# Pseudomonas aeruginosa PA4463 Ribosome hibernation promoting factor

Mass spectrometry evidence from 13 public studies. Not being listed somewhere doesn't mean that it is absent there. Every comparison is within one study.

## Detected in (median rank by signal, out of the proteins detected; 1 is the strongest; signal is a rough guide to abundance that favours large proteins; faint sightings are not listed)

- intracellular in epithelial cells (Pseudomonas aeruginosa with Homo sapiens); no. 460 of 4200 (1 study)
- cultured cells; no. 690 of 2800 (9 studies, middle half 350 to 1100)
- cultured cells (Pseudomonas aeruginosa with Pseudomonas phage WCHPA-P1); no. 1100 of 3400 (1 study)
- cultured cells (Pseudomonas aeruginosa with Pseudomonas phage phiKZ); no. 1400 of 3000 (2 studies, 1000 to 1700)

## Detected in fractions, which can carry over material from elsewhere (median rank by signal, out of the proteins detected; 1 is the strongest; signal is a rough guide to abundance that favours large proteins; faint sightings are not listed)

- cultured cells, soluble fraction; no. 150 of 2200 (1 study)

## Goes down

- piperacillin (4 h) vs untreated 4 h control [Pseudomonas aeruginosa clinical isolate LESB58 grown in cation-adjusted Mueller-Hinton broth]: 1.5× (n=4)
- oxaborole-resistant mutant 5 vs wild type [Pseudomonas aeruginosa cultured in LB medium to early stationary phase]: 3.2× (n=4)
- oxaborole-resistant mutant 7 vs wild type [Pseudomonas aeruginosa cultured in LB medium to early stationary phase]: 2.8× (n=4)
- oxaborole-resistant mutant 10 vs wild type [Pseudomonas aeruginosa cultured in LB medium to early stationary phase]: 2.2× (n=4)
- oxaborole-resistant mutant 11 vs wild type [Pseudomonas aeruginosa cultured in LB medium to early stationary phase]: 2.3× (n=4)

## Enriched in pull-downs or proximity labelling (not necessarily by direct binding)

- heme probe IW39 vs DMSO, cells grown in LB medium [probe-labelled, biotin-enriched proteins from Pseudomonas aeruginosa PAO1 cells]: 2.8× (n=4)
- heme probe IW02 vs DMSO [probe-labelled, biotin-enriched proteins from Pseudomonas aeruginosa PAO1 cells]: 7.7× (n=4)